WD repeat-containing protein 53 (Wdr53) in Mus musculus

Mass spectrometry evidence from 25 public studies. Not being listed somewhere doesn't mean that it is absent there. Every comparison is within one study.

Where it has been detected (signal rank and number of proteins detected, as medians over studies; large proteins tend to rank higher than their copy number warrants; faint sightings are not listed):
full-grown oocytes — no. 1700 of 3400 (1 study)
round spermatids — no. 2900 of 6100 (2 studies, 2400 to 3500)
B16-F10 cells — no. 4200 of 7400 (1 study)
embryonic fibroblasts — no. 4400 of 7700 (2 studies, 4300 to 4500)
MH22a cells — no. 4100 of 6300 (1 study)
embryonic stem cells — no. 4200 of 6700 (2 studies, 4100 to 4200)
neural progenitor cells — no. 4200 of 6300 (1 study)
blood progenitor cells — no. 4900 of 8300 (1 study)
CD8+ T cells — no. 4700 of 7500 (2 studies, 4600 to 4700)
ML-1 cells — no. 4600 of 7100 (1 study)
testis — no. 5100 of 8400 (1 study)
liver — no. 5700 of 9200 (2 studies, 4500 to 7000)
cortical neurons — no. 5600 of 8600 (1 study)

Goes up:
Compound 27 Elovl1 inhibitor (5 days) vs vehicle, in cytoplasmic fraction of bone marrow cells from INR leukemic mice co-cultured with bone marrow endothelial cells: 1.8x (n=3)
CD3/CD28 stimulation for 48 h vs not stimulated, Foxk1 knockout, in CD8+ T cells from wild-type mice: 1.6x (n=4)
tirapazamine-resistant subline (kept in 5 µM tirapazamine) vs parental line, in mouse MH22a hepatoma cells: 1.6x (n=3)
postnatal day 15 vs day 10, in oocytes isolated from mouse ovaries: 10x (n=6)
zygotene vs leptotene spermatocytes, in sorted male germ cells from mouse testis: quantified only in Zygotene (n=3)

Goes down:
TLR9 ligand added vs none, in wild-type B cells stimulated with anti-IgM and anti-CD40, in splenic CD23+ B cells from mice, purified and stimulated in vitro: 1.7x (n=4)
TLR9 ligand added vs none, in Rock1 knockout B cells stimulated with anti-IgM and anti-CD40, in splenic CD23+ B cells from mice, purified and stimulated in vitro: 1.7x (n=4)
anti-CD40 + IL-4 (40 h) vs naive, in B cells purified from lymph nodes of adult C57BL/6 mice: 1.9x (n=3)
anti-IgM + IL-4 (40 h) vs naive, in B cells purified from lymph nodes of adult C57BL/6 mice: 1.6x (n=3)
blastocyst vs full-grown oocyte, in blastocysts from C57BL/6J female x PWK/PhJ male mice, cultured in vitro from 8-cell embryos vs full-grown oocytes of C57BL/6J female mice: 3.2x (n=2)
CYLD-deficient vs wild-type, day 3 of reprogramming, in mouse embryonic fibroblasts and early iPSC colonies during reprogramming with Yamanaka factors: 2.1x (n=3)
CYLD-deficient vs wild-type, day 4 of reprogramming, in mouse embryonic fibroblasts and early iPSC colonies during reprogramming with Yamanaka factors: 1.8x (n=3)

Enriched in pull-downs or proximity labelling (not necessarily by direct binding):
HA-IKZF1 wild-type pull-down vs control cells pull-down, in anti-HA pull-downs from mouse B3 pre-B cells: quantified only in IKZF1 wild type (n=3)

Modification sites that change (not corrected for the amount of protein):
S280 phosphorylation (Q9DB94): TrkC D240A;D242A knock-in vs wild type, in hippocampus of 4-week-old mice: 1.3x higher (n=4)